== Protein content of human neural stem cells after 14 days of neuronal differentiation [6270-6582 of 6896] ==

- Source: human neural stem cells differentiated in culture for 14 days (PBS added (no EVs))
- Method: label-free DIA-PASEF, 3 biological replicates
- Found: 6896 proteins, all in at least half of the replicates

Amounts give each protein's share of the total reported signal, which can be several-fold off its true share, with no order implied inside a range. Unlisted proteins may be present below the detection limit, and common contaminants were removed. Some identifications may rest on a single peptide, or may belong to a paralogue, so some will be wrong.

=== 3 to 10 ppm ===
- AACS
- AAMDC
- ABCA3
- ABCG2
- ADGRA3
- AFF4
- AJUBA
- AK5
- ANAPC13
- ANGPTL2
- ANKRD54
- ARHGEF26
- ARHGEF4
- ARL14EP
- ARNT
- ASIC2
- ATAD5
- ATG101
- ATP13A2
- ATP8A2
- ATR
- AUTS2
- BAG4
- BCAN
- BICD1
- BLTP1
- BMP2K
- BOLA3
- BRIX1
- BRPF1
- BRWD1
- BUB1B
- C17orf75
- C2CD2
- CABIN1
- CAMK1
- CARD19
- CARD8
- CASD1
- CASKIN2
- CCDC92
- CDAN1
- CDC45
- CDCA5
- CDH6
- CDKN2D
- CDO1
- CENPC
- CENPI
- CEP55
- CEP78
- CERCAM
- CFAP36
- CHAC2
- CHCHD5
- CHD9
- CINP
- CKS2
- CLEC16A
- CMC1
- CNIH1
- CNOT4
- CNTN6
- COL26A1
- COQ8A
- CSPG5
- CTU2
- CWC25
- CWF19L2
- CYLD
- DCP1B
- DCUN1D4
- DENND5B
- DHRSX
- DHX32
- DHX33
- DNAAF2
- DNAJB14
- DNTTIP1
- DSG2
- DSN1
- DSTYK
- DYNLT3
- EDNRB
- EDRF1
- EFCAB14
- ELF2
- EN1
- ENOSF1
- ENPP2
- ERCC4
- EXT2
- F8A1
- FAAH
- FAM193B
- FAM234B
- FAM98C
- FBXL7
- FGF2
- FIG4
- FKBP14
- FRY
- GAB2
- GALT
- GCC1
- GEMIN7
- GGA2
- GJC1
- GNB5
- GOLGA1
- GPATCH4
- GRB10
- GSE1
- GTPBP3
- H2AC21
- HAUS1
- HDAC7
- HEATR5A
- HEMK2
- HEPH
- HMGN3
- HS6ST2
- ID4
- ING1
- INIP
- INO80
- INPP1
- INSR
- IP6K1
- ITGA9
- KDM6A
- KIF23
- KLF12
- KMT2D
- KMT5B
- LAMA5
- LIN9
- LMBR1
- LMBRD2
- LRFN1
- LRFN4
- LRRC42
- LRRTM4
- MAF1
- MANEA
- MAP3K20
- MCL1
- MED26
- METTL15
- Mgu
- MICU1
- MLLT11
- MOB3B
- MRM2
- MRPL33
- MRPL42
- MRTFB
- MTARC2
- MTMR7
- MYO9A
- NAV3
- NCOA3
- NEBL
- NECAB2
- NEK3
- NEK4
- NEPRO
- NFAT5
- NHERF2
- NOPCHAP1
- NOS1AP
- NR2F6
- NRDE2
- NSMCE1
- NSMCE2
- NT5C
- NTN1
- NUB1
- NUCKS1
- NUMB
- OCIAD2
- OPTN
- OSBPL2
- OSBPL3
- P3H3
- PAFAH2
- PARD3B
- PARP2
- PCDH19
- PCGF2
- PDLIM4
- PDZRN3
- PEX13
- PHLDB2
- PIPOX
- PKD2
- PKNOX2
- PLEKHF2
- PLEKHG2
- PLS1
- PLSCR1
- PLXNC1
- PM20D2
- POLR2K
- POLR2M
- POMT2
- PPP1R14B
- PPP1R3D
- PRDM15
- PRMT7
- PRORP
- PSD
- PTCH1
- PTPN5
- PTPRK
- PTPRM
- QSER1
- RAD1
- RALGAPA2
- RAP1GAP
- RASA4
- RASSF8
- RBMS1
- RBPMS2
- RCBTB2
- RCE1
- REEP4
- REXO4
- RFTN2
- RIC8B
- RNASEH2C
- RNF130
- RPH3A
- RRAGB
- RRN3
- SAC3D1
- SERAC1
- SERPING1
- SH3BP5L
- SH3PXD2A
- SHPRH
- SIGLEC1
- SIPA1L3
- SKA1
- SKA2
- SKA3
- SLBP
- SLC19A1
- SLC30A6
- SLC38A2
- SLC4A2
- SLX9
- SMAD3
- SMCR8
- SMUG1
- SNPH
- SNX13
- SOX13
- SPAG5
- SSBP2
- SSH2
- SSNA1
- STXBP5
- SUPT20H
- SUPT3H
- TBC1D16
- TCP11L1
- TCTN3
- TGOLN2
- THADA
- THEM4
- TINF2
- TJAP1
- TLK2
- TMEM121B
- TMEM131L
- TMEM168
- TMEM41A
- TOP3B
- TRAK1
- TRIM26
- TRIP6
- TRMT61A
- TRNAU1AP
- TSR3
- TTI2
- USP16
- USP32
- USP54
- UTP25
- VARS2
- WDR55
- WNT4
- WWP2
- ZBTB1
- ZBTB16
- ZBTB43
- ZBTB9
- ZC3H8
- ZCRB1
- ZDHHC5
- ZDHHC6
- ZFP64
- ZNF22
- ZNF385A
- ZNF511
- ZNF574
- ZNF592
- ZNF740
- ZNF92
- ZNHIT6
- ZWINT
- ZZZ3